## PA14_16210, YaeQ family protein, Pseudomonas aeruginosa [A0A0H2ZES1]

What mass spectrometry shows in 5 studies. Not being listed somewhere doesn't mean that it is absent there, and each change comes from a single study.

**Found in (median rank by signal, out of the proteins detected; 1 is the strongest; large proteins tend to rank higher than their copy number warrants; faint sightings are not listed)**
pellicle biofilm  rank 670 of 1800 (1 study)
cultured cells  rank 1300 of 2600 (5 studies, 830 to 2300)

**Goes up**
nutrient-replete growth vs 48 h nitrogen starvation [Pseudomonas aeruginosa UCBPP-PA14 cells in MOPS minimal medium]: 2.4× (n=4)